# TG 20:5_36:1

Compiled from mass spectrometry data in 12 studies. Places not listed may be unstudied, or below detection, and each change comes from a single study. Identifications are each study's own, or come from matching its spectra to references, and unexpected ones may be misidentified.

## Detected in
* blood plasma (Homo sapiens) — 3 studies
* liver (Mus musculus) — 2 studies
* blood serum (Homo sapiens) — 1 study
* adipose stem cells (Homo sapiens) — 1 study
* umbilical cord blood plasma (Homo sapiens) — 1 study
* MCF-7 cells (Homo sapiens) — 1 study
* T-47D cells (Homo sapiens) — 1 study
* A549 cells (Homo sapiens) — 1 study
* bone marrow-derived macrophages (Mus musculus) — 1 study
* liver tumor (Mus musculus) — 1 study

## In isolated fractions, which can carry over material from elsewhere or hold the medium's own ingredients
* SH-SY5Y cells, endolysosomes (Homo sapiens) — 1 study

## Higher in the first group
* acetylated LDL preload vs untreated [bone marrow-derived macrophages from male C57BL/6J mice]: 2.1-fold (n=4)
* TLR3 ligand (48 h) vs untreated [bone marrow-derived macrophages from male C57BL/6J mice]: 3.7-fold (n=4)
* TLR4 ligand (48 h) vs untreated [bone marrow-derived macrophages from male C57BL/6J mice]: 11-fold (n=4)
* TLR3 ligand (48 h) vs no ligand, both preloaded with acetylated LDL [bone marrow-derived macrophages from male C57BL/6J mice]: 4.4-fold (n=4); this study has 2 more such comparisons
* high fat diet vs control diet, both PBS injected [liver of adult male C57BL/6N mice]: 8.6-fold (n=4)
* chronic 10% CCl4 vs olive oil control [liver of adult male mice]: 1.5-fold (n=6)
* giredestrant (1 nM, 7 days) vs DMSO [human MCF-7 breast cancer cells]: 2.7-fold (n=4)
* palbociclib (200 nM, 7 days) vs DMSO [human MCF-7 breast cancer cells]: 1.6-fold (n=4)
* giredestrant plus palbociclib (7 days) vs DMSO [human MCF-7 breast cancer cells]: 6.4-fold (n=4)

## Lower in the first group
* TLR9 ligand (48 h) vs untreated [bone marrow-derived macrophages from male C57BL/6J mice]: quantified only in untreated (n=4)